## Eif3c Eukaryotic translation initiation factor 3 subunit C, Mus musculus (entries 1 to 265 of 530)

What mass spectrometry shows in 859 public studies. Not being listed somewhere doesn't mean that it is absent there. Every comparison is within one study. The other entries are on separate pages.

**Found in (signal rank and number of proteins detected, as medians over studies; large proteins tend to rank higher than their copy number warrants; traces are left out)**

- MH22a cells — #130 of 6300 (1 study)
- activated CD4+ T cells — #120 of 4600 (2 studies, 89 to 150)
- NSC-34 cells — #150 of 6300 (1 study)
- somites — #190 of 7500 (1 study)
- B16-F10 cells — #190 of 7400 (1 study)
- lymph node T cells — #190 of 7000 (1 study)
- anterior presomitic mesoderm — #200 of 7500 (1 study)
- E0771 cells — #190 of 6000 (1 study)
- Pfa1 embryonic fibroblasts — #110 of 1900 (1 study)
- posterior presomitic mesoderm — #210 of 7400 (1 study)
- reticulocytes — #110 of 2000 (1 study)
- N9 microglia — #220 of 6300 (1 study)
- Ba/F3 cells — #200 of 4900 (3 studies, 170 to 300)
- head — #220 of 5800 (1 study)
- pluripotent stem cells — #260 of 7000 (1 study)
- blood progenitor cells — #280 of 8300 (1 study)
- spinal cord stem cell cultures — #240 of 4900 (1 study)
- cardiac endothelial cells — #160 of 2100 (1 study)
- activated B cells — #310 of 7800 (2 studies)
- T-cell blasts — #230 of 4100 (1 study)
- B16 cells — #270 of 5600 (1 study)
- kidney medullary cells — #240 of 4200 (1 study)
- cytotoxic T cells — #300 of 6600 (5 studies, 260 to 330)
- spinal cord neural stem cells — #270 of 5400 (1 study)
- spermatogonia — #290 of 5900 (2 studies, 190 to 390)
- neocortex — #270 of 5100 (1 study)
- fibroblasts — #310 of 6400 (2 studies, 280 to 330)
- C2C12 cells — #300 of 6100 (2 studies, 190 to 410)
- bone marrow inflammatory monocytes — #320 of 6700 (1 study)
- B cells — #300 of 6000 (3 studies, 280 to 750)
- gastruloids — #280 of 5000 (1 study)
- lens — #220 of 3100 (2 studies, 200 to 240)
- liver sinusoidal endothelial cells — #320 of 6500 (1 study)
- muscle satellite cells — #210 of 2700 (1 study)
- lung tumor — #290 of 5000 (2 studies, 270 to 300)
- embryo head — #350 of 7400 (1 study)
- submandibular gland — #260 of 3900 (1 study)
- CD8+ T cells — #330 of 6500 (15 studies, middle half 280 to 480)
- IMG microglial cells — #370 of 7700 (2 studies, 330 to 410)
- Th2 cells — #360 of 7200 (2 studies, 190 to 540)
- MutuDC cells — #350 of 6400 (1 study)
- LM3 cells — #340 of 5800 (1 study)
- pancreas — #310 of 4800 (4 studies, 170 to 430)
- lung tumor-derived cells — #190 of 1800 (1 study)
- AML cells — #340 of 5600 (1 study)
- colon (Mus musculus with Citrobacter rodentium) — #310 of 4700 (1 study)
- induced regulatory T cells — #290 of 3800 (1 study)
- AML12 cells — #300 of 4100 (3 studies, 270 to 530)
- pancreatic epithelial cells — #340 of 5400 (1 study)
- LLC cells — #350 of 5500 (1 study)
- alveolar type 2 cells — #290 of 3700 (1 study)
- iKras PDAC cells — #340 of 5100 (1 study)
- activated splenocytes — #340 of 5000 (1 study)
- mIMCD-3 cells — #350 of 5100 (2 studies, 270 to 430)
- embryonic stem cells — #340 of 4900 (26 studies, middle half 260 to 410)
- bone marrow pro/pre-B cells — #320 of 4200 (1 study)
- lens fiber cells — #240 of 2300 (1 study)
- Paneth cells (Mus musculus with Salmonella enterica) — #340 of 4600 (1 study)
- cardiac outflow tract — #400 of 6200 (1 study)
- glomeruli — #500 of 9700 (1 study)
- lung adenocarcinoma cells — #380 of 5500 (1 study)
- blastocyst — #330 of 4200 (5 studies, 230 to 1400)
- cancer-associated fibroblasts — #390 of 5500 (1 study)
- tail tendon — #250 of 2300 (1 study)
- T cells — #370 of 5100 (4 studies, 320 to 660)
- lineage-negative bone marrow cells — #330 of 4000 (1 study)
- dorsal root ganglion — #470 of 7900 (3 studies, 340 to 670)
- NIH-3T3 cells — #350 of 4300 (9 studies, middle half 290 to 390)
- Hoxb8-FL cells — #270 of 2600 (1 study)
- CLU177 cells — #340 of 4100 (1 study)
- KPK cells — #320 of 3700 (1 study)
- BV-2 cells — #420 of 6000 (5 studies, 320 to 730)
- Th17 cells — #360 of 4600 (2 studies, 350 to 380)
- CD4+ T cells — #430 of 6100 (9 studies, middle half 330 to 490)
- skin fibroblasts — #410 of 5400 (1 study)
- naive CD8+ T cells — #390 of 4700 (2 studies, 260 to 520)
- Paneth cells — #380 of 4600 (1 study)
- preosteoclasts — #430 of 5600 (1 study)
- ML-1 cells — #480 of 7000 (1 study)
- MPC3 cells — #290 of 2500 (1 study)
- immortalized macrophages — #340 of 3400 (2 studies, 230 to 450)
- naive CD4+ T cells — #340 of 3500 (4 studies, 220 to 500)
- KP-1 cells — #350 of 3600 (1 study)
- thymus — #520 of 7800 (3 studies, 440 to 530)
- podocytes — #440 of 5500 (2 studies, 390 to 490)
- spleen T cells — #340 of 3300 (1 study)
- MEF cells — #430 of 5100 (1 study)
- BMA3.1A7 cells — #450 of 5500 (1 study)
- pancreatic islets — #460 of 5500 (7 studies, 260 to 700)
- embryonic fibroblasts — #430 of 4800 (26 studies, middle half 290 to 540)
- spermatocytes — #520 of 7000 (1 study)
- fetal liver HSPCs — #380 of 3800 (1 study)
- RAW264.7 cells — #440 of 4900 (5 studies, 380 to 820)
- cortical neurons (Mus musculus with West Nile virus) — #440 of 4800 (1 study)
- spleen — #500 of 6100 (13 studies, middle half 420 to 660)
- mast cells — #520 of 6600 (1 study)
- Neuro-2a cells — #460 of 5200 (4 studies, 300 to 860)
- paw skin — #540 of 6900 (2 studies, 480 to 590)
- diaphragm — #510 of 6100 (1 study)
- preCFU-E bone marrow progenitors — #440 of 4400 (1 study)
- cortical astrocytes — #410 of 3900 (2 studies, 300 to 520)
- gastric epithelial cells — #440 of 4400 (1 study)
- lacrimal gland — #260 of 1500 (1 study)
- J774A.1 cells — #380 of 3200 (2 studies, 230 to 530)
- immortalized bone marrow-derived macrophages — #450 of 4400 (5 studies, 190 to 1100)
- pericytes — #480 of 5000 (1 study)
- hippocampal neurons — #580 of 7300 (2 studies, 480 to 680)
- primary myoblasts — #490 of 5000 (2 studies, 420 to 560)
- bEnd.3 cells — #510 of 5300 (2 studies, 470 to 550)
- neural stem cells — #420 of 3600 (4 studies, 240 to 640)
- Pfa1 cells — #450 of 4100 (1 study)
- Hoxb8 progenitor cells — #490 of 4800 (1 study)
- pre-B cells — #390 of 3000 (2 studies, 220 to 550)
- tenocytes — #560 of 6200 (1 study)
- neural progenitor cells — #350 of 2400 (3 studies, 150 to 370)
- bone marrow monocytes — #460 of 4100 (1 study)
- spleen B cells — #550 of 5900 (2 studies, 530 to 580)
- small cell lung cancer cells — #540 of 5700 (1 study)
- natural killer cells — #490 of 4600 (2 studies, 390 to 580)
- NCU10K cells — #430 of 3600 (1 study)
- cortical projection neurons — #280 of 1400 (1 study)
- MIN6 cells — #560 of 5600 (2 studies, 300 to 810)
- CT26 cells — #340 of 2100 (1 study)
- intestinal organoids — #500 of 4600 (3 studies, 360 to 540)
- distal colon — #580 of 6000 (1 study)
- preMegE bone marrow progenitors — #490 of 4200 (1 study)
- C2C12 myotubes — #460 of 3700 (4 studies, 230 to 1300)
- forebrain excitatory neurons — #510 of 4700 (1 study)
- spinal cord macrophages — #690 of 8400 (1 study)
- small intestine epithelium — #490 of 4200 (2 studies, 280 to 700)
- neuroblastoma tumor — #690 of 8200 (2 studies, 440 to 940)
- embryonic cerebral cortex — #600 of 6200 (2 studies, 580 to 620)
- round spermatids — #600 of 6100 (2 studies, 480 to 710)
- osteoclasts — #460 of 3400 (1 study)
- lung fibroblasts — #660 of 7100 (1 study)
- activated T cells — #380 of 2300 (1 study)
- proximal colon — #610 of 5900 (1 study)
- cortical neurons — #560 of 4900 (9 studies, middle half 460 to 620)
- leukemia stem cells — #630 of 6100 (2 studies, 560 to 690)
- bone marrow neutrophils — #490 of 3700 (4 studies, 340 to 710)
- morula — #400 of 2400 (4 studies, 280 to 1900)
- ileum (Mus musculus with Schistosoma mansoni) — #270 of 1100 (1 study)
- intestinal epithelial cells — #700 of 7300 (1 study)
- testis — #590 of 5200 (9 studies, middle half 460 to 950)
- sublingual gland — #520 of 3900 (1 study)
- colon epithelial cells — #580 of 4700 (5 studies, 320 to 1000)
- glomerular endothelial cells — #530 of 4000 (1 study)
- muscle stem cells — #660 of 5900 (2 studies, 440 to 870)
- intestine — #750 of 7600 (3 studies, 420 to 1700)
- back skin — #520 of 3600 (1 study)
- bone marrow — #450 of 2600 (5 studies, 400 to 880)
- peritoneal exudate cells — #610 of 4700 (1 study)
- marginal zone B cells — #630 of 4900 (1 study)
- splenic marginal zone B cells — #630 of 4900 (1 study)
- intestinal crypts — #560 of 3800 (2 studies, 370 to 750)
- jejunum — #620 of 4500 (4 studies, 380 to 2200)
- CGR8 cells — #710 of 6000 (1 study)
- stomach — #810 of 7700 (3 studies, 770 to 1100)
- Y1 cells — #540 of 3400 (1 study)
- macrophages — #700 of 5500 (2 studies, 490 to 900)
- thalamus — #890 of 8800 (1 study)
- γδT17 cells — #740 of 6100 (1 study)
- reprogrammed hepatocytes — #590 of 3800 (1 study)
- embryo — #700 of 5400 (2 studies, 200 to 1200)
- kidney glomerulus — #890 of 8800 (1 study)
- hematopoietic progenitor cells — #780 of 6600 (1 study)
- mesangial cells — #570 of 3500 (1 study)
- forearm bone — #770 of 6400 (1 study)
- TtT/GF cells — #430 of 2000 (1 study)
- femur — #770 of 6200 (1 study)
- lung neutrophils — #620 of 4000 (2 studies, 580 to 650)
- alveolar macrophages — #620 of 4000 (1 study)
- ovary — #820 of 6900 (2 studies, 460 to 1200)
- cortical cultures — #510 of 2700 (2 studies, 280 to 730)
- peritoneal mast cells — #680 of 4700 (1 study)
- RAW264.7 cells (Mus musculus with Streptococcus suis) — #530 of 2800 (1 study)
- midbrain — #730 of 5100 (1 study)
- forepaw — #600 of 3500 (1 study)
- tendon — #560 of 3000 (2 studies, 150 to 960)
- calvaria — #690 of 4600 (1 study)
- pelvis — #820 of 6100 (1 study)
- liver endothelial cells — #670 of 4100 (1 study)
- late 2-cell embryo — #760 of 5200 (2 studies, 740 to 780)
- blood basophils — #640 of 3700 (1 study)
- lymph node fibroblastic reticular cells — #560 of 2800 (1 study)
- mammary tumor cells — #560 of 2800 (2 studies, 440 to 680)
- late 1-cell embryo — #770 of 5200 (2 studies, 740 to 800)
- right atrium — #800 of 5500 (2 studies, 640 to 950)
- heart left ventricle — #700 of 4200 (5 studies, 490 to 1200)
- pancreatic cancer organoids — #780 of 5100 (1 study)
- inhibitory forebrain neurons — #670 of 3800 (1 study)
- ileum — #440 of 1600 (3 studies, 390 to 480)
- colonic mucus — #430 of 1500 (1 study)
- pancreatic cancer cells — #940 of 7100 (1 study)
- left atrium — #810 of 5300 (2 studies, 670 to 950)
- intestinal crypt (Paneth cell-enriched) — #350 of 1000 (1 study)
- cortical thymic epithelial cells — #610 of 2900 (1 study)
- cultured microglia — #960 of 7000 (1 study)
- dorsal root ganglion macrophages — #500 of 1900 (1 study)
- gonadal white adipocytes — #1000 of 7600 (1 study)
- cardiomyocytes — #730 of 3900 (2 studies, 620 to 840)
- primary neurons — #1100 of 9200 (1 study)
- colon epithelium (Mus musculus with Citrobacter rodentium) — #950 of 6300 (1 study)
- calvarial osteoblasts — #830 of 4800 (1 study)
- MII oocytes — #870 of 5200 (3 studies, 810 to 1100)
- cortical cultures (Mus musculus with Human alphaherpesvirus 1) — #780 of 4100 (1 study)
- GT1-7 cells — #740 of 3700 (1 study)
- bone marrow-derived dendritic cells (Mus musculus with Murine coronavirus) — #610 of 2600 (1 study)
- kidney abscess (Mus musculus with Staphylococcus aureus) — #560 of 2100 (1 study)
- hepatoma cells — #1100 of 8600 (1 study)
- nucleus pulposus — #800 of 4300 (1 study)
- germinal vesicle oocytes — #760 of 3800 (2 studies, 650 to 860)
- large intestine — #1100 of 7300 (1 study)
- cortico-hippocampal neurons — #760 of 3800 (1 study)
- bone marrow-derived dendritic cells — #670 of 2900 (2 studies, 660 to 670)
- neural retina — #980 of 6200 (2 studies, 830 to 1100)
- peritoneal macrophages — #1000 of 6800 (1 study)
- cultured hippocampal neurons — #840 of 4400 (1 study)
- bone marrow-derived macrophages — #750 of 3600 (13 studies, middle half 510 to 870)
- liver — #870 of 4800 (91 studies, middle half 650 to 1000)
- 8-cell embryo — #550 of 1900 (4 studies, 470 to 630)
- Hoxb8-derived macrophages — #910 of 5100 (2 studies, 850 to 970)
- thoracic aorta — #1100 of 7900 (1 study)
- hematopoietic stem cells — #500 of 1500 (3 studies, 420 to 670)
- colon — #760 of 3300 (12 studies, middle half 660 to 930)
- subcutaneous adipose tissue — #1000 of 6200 (2 studies)
- primary hepatocytes — #930 of 4900 (2 studies, 820 to 1000)
- LSK hematopoietic stem and progenitor cells — #520 of 1500 (1 study)
- visceral adipose tissue — #1100 of 6300 (2 studies, 1000 to 1100)
- J774A.1 cells (Mus musculus with Mycobacterium smegmatis) — #280 of 430 (1 study)
- EpH4 cells — #570 of 1800 (1 study)
- lung — #960 of 5000 (21 studies, middle half 720 to 1200)
- mini-oocytes — #1000 of 6000 (1 study)
- abscess interface (Mus musculus with Staphylococcus aureus) — #630 of 2200 (1 study)
- kidney — #980 of 5100 (27 studies, middle half 780 to 1100)
- C2C12 myoblasts — #570 of 1700 (1 study)
- forebrain — #940 of 4700 (2 studies, 630 to 1200)
- skin — #710 of 2600 (4 studies, 590 to 830)
- hepatocytes — #870 of 3900 (5 studies, 300 to 1500)
- hippocampal CA pyramidal cell layer — #850 of 3800 (1 study)
- sperm — #900 of 4200 (3 studies, 840 to 1400)
- cecum — #910 of 4200 (1 study)
- microglia — #1100 of 5600 (10 studies, middle half 790 to 1800)
- brain endothelial cells — #950 of 4300 (5 studies, 800 to 1400)
- Hepa 1-6 cells — #1100 of 6100 (2 studies, 770 to 1500)
- type II pneumocytes — #580 of 1600 (1 study)
- small intestine — #1100 of 6000 (2 studies, 840 to 1400)
- splenic red pulp macrophages — #1200 of 6400 (1 study)
- full-grown oocytes — #850 of 3200 (2 studies, 770 to 930)
- splenic CD4+ T cells — #620 of 1700 (1 study)
- hepatocellular carcinoma tumor — #500 of 1100 (1 study)
- right ventricle — #1100 of 4900 (3 studies, 760 to 1100)
- brown adipose tissue — #1000 of 4300 (11 studies, middle half 850 to 1200)
- muscle — #920 of 3500 (2 studies, 870 to 970)
- prefrontal cortex — #1200 of 5600 (4 studies, 640 to 1600)
- Hoxb8-derived neutrophils — #980 of 3900 (1 study)
- sciatic nerve — #1200 of 5500 (6 studies, 720 to 1800)
- hypothalamus — #1200 of 6200 (6 studies, 860 to 1700)
- left ventricle — #1100 of 4800 (5 studies, 780 to 1500)
- olfactory bulb — #910 of 3200 (2 studies, 760 to 1100)
- synovial fluid — #710 of 2000 (1 study)
- glomerulus — #1100 of 4200 (5 studies, 670 to 1600)
- retinal progenitor cells — #1100 of 4700 (1 study)
- 1-cell embryo — #810 of 2500 (1 study)
- gonadal adipose tissue — #1300 of 6400 (1 study)